Protein content of horse left ventricle (1 to 250 of 4514)

Biopsies were taken from the muscular free wall of the left ventricle of horse hearts. Proteins were extracted with a detergent buffer, digested, fractionated at high pH and measured by label-free mass spectrometry. The left ventricle pumps blood into the systemic circulation and is the thickest-walled chamber.

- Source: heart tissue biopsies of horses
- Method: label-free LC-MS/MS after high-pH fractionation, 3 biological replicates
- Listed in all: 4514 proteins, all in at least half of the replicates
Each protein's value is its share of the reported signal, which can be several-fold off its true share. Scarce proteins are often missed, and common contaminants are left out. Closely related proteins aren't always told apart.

rank,gene name,protein name,amount (ppm)
1,MYH7,"Equus caballus myosin, heavy chain 7, cardiac muscle, beta (MYH7), mRNA.",15000
2,MYBPC3,"myosin binding protein C, cardiac",12000
3,ACO2,"aconitase 2, mitochondrial",11000
4,CKM,"creatine kinase, muscle",11000
5,ATP5B,"Equus caballus ATP synthase, H+ transporting, mitochondrial F1 complex, beta polypeptide (ATP5B), mRNA.",9800
6,TTN,titin,9700
7,ALB,"Equus caballus albumin (ALB), mRNA.",9100
8,HBB,"Equus caballus hemoglobin, beta (HBB), mRNA.",8400
9,MB,"Equus caballus myoglobin (MB), mRNA.",8300
10,CKMT2,"creatine kinase, mitochondrial 2 (sarcomeric)",8200
11,ENSECAG00000014229,AHNAK nucleoprotein,7600
12,ATP5A1,"ATP synthase, H+ transporting, mitochondrial F1 complex, alpha subunit 1, cardiac muscle",7500
13,PYGB,"phosphorylase, glycogen",7200
14,NNT,nicotinamide nucleotide transhydrogenase,7200
15,ACTC1,"actin, alpha, cardiac muscle 1",7000
16,OGDH,oxoglutarate (alpha-ketoglutarate) dehydrogenase (lipoamide),6900
17,FLNC,"filamin C, gamma",6600
18,ATP2A2,"Equus caballus ATPase, Ca++ transporting, cardiac muscle, slow twitch 2 (ATP2A2), mRNA.",6600
19,GOT2,"glutamic-oxaloacetic transaminase 2, mitochondrial",6600
20,ALDOA,"aldolase A, fructose-bisphosphate",6300
21,MYOM2,myomesin 2,6300
22,PKM,"Equus caballus pyruvate kinase, muscle (PKM), transcript variant 2, mRNA.",6200
23,UQCRC2,ubiquinol-cytochrome c reductase core protein II,6200
24,IDH2,"isocitrate dehydrogenase 2 (NADP+), mitochondrial",6200
25,HADHA,"hydroxyacyl-CoA dehydrogenase/3-ketoacyl-CoA thiolase/enoyl-CoA hydratase (trifunctional protein), alpha subunit",6100
26,MDH2,"malate dehydrogenase 2, NAD (mitochondrial)",5900
27,NDUFS1,"NADH dehydrogenase (ubiquinone) Fe-S protein 1, 75kDa (NADH-coenzyme Q reductase)",5800
28,ENO3,"Equus caballus enolase 3 (beta, muscle) (ENO3), mRNA.",5600
29,SRL,sarcalumenin,5200
30,HSPD1,heat shock 60kDa protein 1 (chaperonin),5200
31,PGK1,phosphoglycerate kinase 1,5200
32,GAPDH,"Equus caballus glyceraldehyde-3-phosphate dehydrogenase (GAPDH), mRNA.",5000
33,GOT1,Aspartate aminotransferase,4900
34,PDHA1,pyruvate dehydrogenase (lipoamide) alpha 1,4800
35,CS,"Equus caballus citrate synthase (CS), mRNA.",4700
36,IMMT,"inner membrane protein, mitochondrial",4600
37,ACADVL,"acyl-CoA dehydrogenase, very long chain",4600
38,ANXA6,annexin A6,4600
39,SDHA,"succinate dehydrogenase complex, subunit A, flavoprotein (Fp)",4500
40,TF,transferrin,4500
41,ENSECAG00000016601,Uncharacterized protein,4500
42,FH,fumarate hydratase,4500
43,UQCRC1,ubiquinol-cytochrome c reductase core protein I,4300
44,PFKM,"phosphofructokinase, muscle",4300
45,LDHB,"Equus caballus lactate dehydrogenase B (LDHB), mRNA.",4200
46,AIFM1,"apoptosis-inducing factor, mitochondrion-associated, 1",4100
47,DLD,Dihydrolipoyl dehydrogenase,4100
48,SUCLG2,"succinate-CoA ligase, GDP-forming, beta subunit",3800
49,HADHB,"hydroxyacyl-CoA dehydrogenase/3-ketoacyl-CoA thiolase/enoyl-CoA hydratase (trifunctional protein), beta subunit",3600
50,HSPA8,"Equus caballus heat shock 70kDa protein 8 (HSPA8), mRNA.",3600
51,PRDX6,peroxiredoxin 6,3500
52,CRYAB,"crystallin, alpha B",3500
53,CYCS,"cytochrome c, somatic",3400
54,LDB3,LIM domain binding 3,3400
55,PDHB,pyruvate dehydrogenase (lipoamide) beta,3300
56,MDH1,"malate dehydrogenase 1, NAD (soluble)",3300
57,MYL2,"myosin, light chain 2, regulatory, cardiac, slow",3300
58,SLC25A4,solute carrier family 25 (mitochondrial carrier,3300
59,ACADM,"acyl-CoA dehydrogenase, C-4 to C-12 straight chain",3300
60,TUBB,"tubulin, beta class I",3300
61,TPI1,triosephosphate isomerase 1,3200
62,GPI,glucose-6-phosphate isomerase,3200
63,PYGM,"Equus caballus phosphorylase, glycogen, muscle (PYGM), mRNA.",3200
64,NDUFV1,"NADH dehydrogenase (ubiquinone) flavoprotein 1, 51kDa",3200
65,ATP1A1,"ATPase, Na+/K+ transporting, alpha 1 polypeptide",3200
66,HSPB1,heat shock 27kDa protein 1,3100
67,AKR1B1,"aldo-keto reductase family 1, member B1 (aldose reductase)",3100
68,ATP5O,Uncharacterized protein,3000
69,VDAC1,voltage-dependent anion channel 1,3000
70,VCL,vinculin,3000
71,APOA1,apolipoprotein A-I,2900
72,ACAT1,acetyl-CoA acetyltransferase 1,2900
73,AGL,"amylo-alpha-1, 6-glucosidase, 4-alpha-glucanotransferase",2900
74,NDUFS3,"NADH dehydrogenase (ubiquinone) Fe-S protein 3, 30kDa (NADH-coenzyme Q reductase)",2900
75,PGAM2,phosphoglycerate mutase 2 (muscle),2900
76,DYNC1H1,"dynein, cytoplasmic 1, heavy chain 1",2800
77,HSP90AA1,"Equus caballus heat shock protein 90kDa alpha (cytosolic), class A member 1 (HSP90AA1), mRNA.",2800
78,SUCLA2,"succinate-CoA ligase, ADP-forming, beta subunit",2800
79,SPTAN1,"spectrin, alpha, non-erythrocytic 1",2800
80,RYR2,ryanodine receptor 2 (cardiac),2800
81,A2M,alpha-2-macroglobulin,2700
82,ALDH1A1,"aldehyde dehydrogenase 1 family, member A1",2600
83,ENSECAG00000023715,Uncharacterized protein,2600
84,ATP5F1,"ATP synthase, H+ transporting, mitochondrial Fo complex, subunit B1",2600
85,CAT,catalase,2500
86,ALDH2,"Aldehyde dehydrogenase, mitochondrial",2500
87,DLAT,dihydrolipoamide S-acetyltransferase,2500
88,PGM1,phosphoglucomutase 1,2500
89,MYL3,"myosin, light chain 3, alkali",2500
90,HADH,hydroxyacyl-CoA dehydrogenase,2500
91,ANXA2,"Equus caballus annexin A2 (ANXA2), mRNA.",2400
92,ECHS1,Uncharacterized protein,2400
93,ENSECAG00000014414,Uncharacterized protein,2400
94,DLST,dihydrolipoamide S-succinyltransferase (E2 component of 2-oxo-glutarate complex),2400
95,ACSL1,acyl-CoA synthetase long-chain family member 1,2400
96,SDHB,succinate dehydrogenase,2300
97,PRDX2,peroxiredoxin 2,2300
98,ALDH6A1,"aldehyde dehydrogenase 6 family, member A1",2300
99,PARK7,parkinson protein 7,2300
100,PDLIM1,PDZ and LIM domain 1,2300
101,UQCRFS1,"ubiquinol-cytochrome c reductase, Rieske iron-sulfur polypeptide 1",2200
102,ATP5C1,"ATP synthase, H+ transporting, mitochondrial F1 complex, gamma polypeptide 1",2200
103,TUFM,"Tu translation elongation factor, mitochondrial",2200
104,CAVIN1,polymerase I and transcript release factor,2200
105,HSD17B10,hydroxysteroid (17-beta) dehydrogenase 10,2200
106,TNNT2,troponin T type 2 (cardiac),2100
107,CRAT,carnitine O-acetyltransferase,2100
108,COL6A3,"collagen, type VI, alpha 3",2000
109,NDUFS2,"NADH dehydrogenase (ubiquinone) Fe-S protein 2, 49kDa (NADH-coenzyme Q reductase)",2000
110,ATP5H,"ATP synthase, H+ transporting, mitochondrial Fo complex, subunit d",2000
111,IDH3B,isocitrate dehydrogenase 3 (NAD+) beta,2000
112,ETFB,"electron-transfer-flavoprotein, beta polypeptide",2000
113,SLC25A3,solute carrier family 25 (mitochondrial carrier,2000
114,SOD2,"Equus caballus superoxide dismutase 2, mitochondrial (SOD2), mRNA.",2000
115,ACAA2,acetyl-CoA acyltransferase 2,2000
116,TUBA4A,"tubulin, alpha 4a",1900
117,HSPA9,"Equus caballus heat shock 70kDa protein 9 (mortalin) (HSPA9), mRNA.",1900
118,SLC25A12,"solute carrier family 25 (aspartate/glutamate carrier), member 12",1900
119,HSPA1A,"Equus caballus heat shock 70kDa protein 1A (HSPA1A), mRNA.",1900
120,ETFA,"electron-transfer-flavoprotein, alpha polypeptide",1900
121,NDUFB10,"NADH dehydrogenase (ubiquinone) 1 beta subcomplex, 10, 22kDa",1900
122,COX4I1,cytochrome c oxidase subunit IV isoform 1,1900
123,UQCRB,ubiquinol-cytochrome c reductase binding protein,1900
124,HSPA5,"heat shock 70kDa protein 5 (glucose-regulated protein, 78kDa)",1900
125,NDUFA10,"NADH dehydrogenase (ubiquinone) 1 alpha subcomplex, 10, 42kDa",1900
126,LAMA2,"laminin, alpha 2",1800
127,VDAC3,Uncharacterized protein,1800
128,GPD1,glycerol-3-phosphate dehydrogenase 1 (soluble),1800
129,NIPSNAP2,glioblastoma amplified sequence,1800
130,NDUFV2,"NADH dehydrogenase (ubiquinone) flavoprotein 2, 24kDa",1800
131,TPM3,tropomyosin 3,1800
132,TNNC1,troponin C type 1 (slow),1800
133,NEBL,nebulette,1800
134,CDH13,"Equus caballus cadherin 13, H-cadherin (heart) (CDH13), mRNA.",1700
135,CRYZ,"crystallin, zeta (quinone reductase)",1700
136,SUCLG1,"succinate-CoA ligase, alpha subunit",1700
137,SIRT5,sirtuin 5,1700
138,COX5A,cytochrome c oxidase subunit Va,1700
139,UGP2,UDP-glucose pyrophosphorylase 2,1700
140,NDUFB4,"NADH dehydrogenase (ubiquinone) 1 beta subcomplex, 4, 15kDa",1700
141,ACADS,Uncharacterized protein,1700
142,CASQ2,calsequestrin 2 (cardiac muscle),1600
143,DECR1,"2,4-dienoyl CoA reductase 1, mitochondrial",1600
144,VDAC2,voltage-dependent anion channel 2,1600
145,FABP3,"fatty acid binding protein 3, muscle and heart (mammary-derived growth inhibitor)",1600
146,LDHA,"Equus caballus lactate dehydrogenase A (LDHA), mRNA.",1600
147,PHB2,prohibitin 2,1600
148,ENSECAG00000007258,Uncharacterized protein,1600
149,SPTBN1,"spectrin, beta, non-erythrocytic 1",1600
150,TNNI3,troponin I type 3 (cardiac),1600
151,ACSS1,acyl-CoA synthetase short-chain family member 1,1600
152,ENSECAG00000024343,Uncharacterized protein,1500
153,PEBP1,phosphatidylethanolamine binding protein 1,1500
154,PDHX,"pyruvate dehydrogenase complex, component X",1500
155,IDH3A,isocitrate dehydrogenase 3 (NAD+) alpha,1500
156,NDUFB9,"NADH dehydrogenase (ubiquinone) 1 beta subcomplex, 9, 22kDa",1500
157,ALDH3A2,"aldehyde dehydrogenase 3 family, member A2",1500
158,AK3,adenylate kinase 3,1500
159,PRDX3,peroxiredoxin 3,1500
160,GSTP1,glutathione S-transferase pi 1,1500
161,HSP90B1,"Equus caballus glucose-regulated protein (GRP94), mRNA.",1500
162,CYC1,cytochrome c-1,1500
163,TLN1,talin 1,1400
164,NDUFA8,"NADH dehydrogenase (ubiquinone) 1 alpha subcomplex, 8, 19kDa",1400
165,NDUFA6,"NADH dehydrogenase (ubiquinone) 1 alpha subcomplex, 6, 14kDa",1400
166,HIBADH,3-hydroxyisobutyrate dehydrogenase,1400
167,IDH3G,isocitrate dehydrogenase 3 (NAD+) gamma,1400
168,CPT2,carnitine palmitoyltransferase 2,1400
169,ENSECAG00000023406,Uncharacterized protein,1400
170,VCP,valosin containing protein,1400
171,OPA1,optic atrophy 1 (autosomal dominant),1400
172,CAVIN2,serum deprivation response,1400
173,SELENBP1,selenium binding protein 1,1400
174,ENO1,"Equus caballus enolase 1, (alpha) (ENO1), mRNA.",1400
175,ENSECAG00000009556,Uncharacterized protein,1400
176,A1BG,alpha-1-B glycoprotein,1400
177,LAP3,leucine aminopeptidase 3,1400
178,PHB,prohibitin,1400
179,ETFDH,electron-transferring-flavoprotein dehydrogenase,1400
180,IGHC1,Uncharacterized protein,1400
181,HSPG2,heparan sulfate proteoglycan 2,1300
182,CAMK2D,calcium/calmodulin-dependent protein kinase II delta,1300
183,MSN,moesin,1300
184,CSRP3,cysteine and glycine-rich protein 3 (cardiac LIM protein),1300
185,EEF2,eukaryotic translation elongation factor 2,1300
186,COX5B,cytochrome c oxidase subunit Vb,1300
187,EEF1A2,eukaryotic translation elongation factor 1 alpha 2,1300
188,REEP5,receptor accessory protein 5,1300
189,BDH1,"3-hydroxybutyrate dehydrogenase, type 1",1300
190,SLC25A20,"protein kinase, cAMP-dependent, regulatory, type II, alpha",1300
191,SLMAP,sarcolemma associated protein,1300
192,YWHAE,"tyrosine 3-monooxygenase/tryptophan 5-monooxygenase activation protein, epsilon",1300
193,COQ9,coenzyme Q9,1300
194,ENSECAG00000014853,Uncharacterized protein,1300
195,SLC25A11,solute carrier family 25 (mitochondrial carrier,1300
196,HK1,hexokinase 1,1300
197,LAMC1,Uncharacterized protein,1300
198,DES,desmin,1300
199,CKB,"creatine kinase, brain",1200
200,ATP5J,"ATP synthase, H+ transporting, mitochondrial Fo complex, subunit F6",1200
201,NME2,NME1-NME2 readthrough,1200
202,AK2,adenylate kinase 2,1200
203,OXCT1,Succinyl-CoA:3-ketoacid-coenzyme A transferase,1200
204,ENSECAG00000021580,Uncharacterized protein,1200
205,DMD,Uncharacterized protein,1200
206,YWHAZ,"tyrosine 3-monooxygenase/tryptophan 5-monooxygenase activation protein, zeta",1200
207,NPEPPS,aminopeptidase puromycin sensitive,1200
208,HSPE1,heat shock 10kDa protein 1,1200
209,GDI1,GDP dissociation inhibitor 1,1200
210,RTN4,reticulon 4,1200
211,UBA1,ubiquitin-like modifier activating enzyme 1,1200
212,NDUFA12,"NADH dehydrogenase (ubiquinone) 1 alpha subcomplex, 12",1100
213,WDR1,WD repeat domain 1,1100
214,CALM2,"calmodulin 2 (phosphorylase kinase, delta)",1100
215,NDUFS4,"NADH dehydrogenase (ubiquinone) Fe-S protein 4, 18kDa (NADH-coenzyme Q reductase)",1100
216,HIBCH,3-hydroxyisobutyryl-CoA hydrolase,1100
217,ENSECAG00000008678,Uncharacterized protein,1100
218,CANX,calnexin,1100
219,HSDL2,hydroxysteroid dehydrogenase like 2,1100
220,ALDH7A1,"aldehyde dehydrogenase 7 family, member A1",1100
221,NDUFS8,"NADH dehydrogenase (ubiquinone) Fe-S protein 8, 23kDa (NADH-coenzyme Q reductase)",1100
222,ENSECAG00000022042,Purine nucleoside phosphorylase,1000
223,LDHD,lactate dehydrogenase D,1000
224,CAV1,"Equus caballus caveolin 1, caveolae protein, 22kDa (CAV1), mRNA.",1000
225,ENSECAG00000012754,Uncharacterized protein,1000
226,FGA,fibrinogen alpha chain,1000
227,WARS,tryptophanyl-tRNA synthetase,1000
228,ENSECAG00000007371,Uncharacterized protein,1000
229,FLNA,"filamin A, alpha",990
230,MAP4,microtubule-associated protein 4,980
231,MT-CO2,Cytochrome c oxidase subunit 2,980
232,ANK3,"ankyrin 3, node of Ranvier (ankyrin G)",960
233,PRDX5,peroxiredoxin 5,960
234,EPB41L3,erythrocyte membrane protein band 4.1-like 3,950
235,TPM1,tropomyosin 1 (alpha),950
236,PDIA3,"protein disulfide isomerase family A, member 3",950
237,C1QBP,"complement component 1, q subcomponent binding protein",950
238,PDLIM5,PDZ and LIM domain 5,940
239,HINT1,histidine triad nucleotide binding protein 1,920
240,ECH1,"enoyl CoA hydratase 1, peroxisomal",920
241,CISD1,CDGSH iron sulfur domain-containing protein-like protein,920
242,CHCHD3,coiled-coil-helix-coiled-coil-helix domain containing 3,920
243,BLVRB,biliverdin reductase B (flavin reductase (NADPH)),910
244,AFG3L2,AFG3-like AAA ATPase 2,910
245,HBZ1,Hemoglobin subunit zeta,900
246,TGM2,transglutaminase 2,900
247,ENSECAG00000010039,Uncharacterized protein,890
248,AHSG,alpha-2-HS-glycoprotein,890
249,NDUFA2,"NADH dehydrogenase (ubiquinone) 1 alpha subcomplex, 2, 8kDa",880
250,PFKP,"phosphofructokinase, platelet",880

Sarcomeric proteins (beta-myosin heavy chain, cardiac myosin-binding protein C, titin, cardiac actin), creatine kinases and mitochondrial enzymes of the citric acid cycle, oxidative phosphorylation and fatty-acid oxidation lead the list, as expected for an oxidative working muscle. Albumin, haemoglobin and transferrin come from blood retained in the tissue. Many horse proteins carry only provisional gene annotations.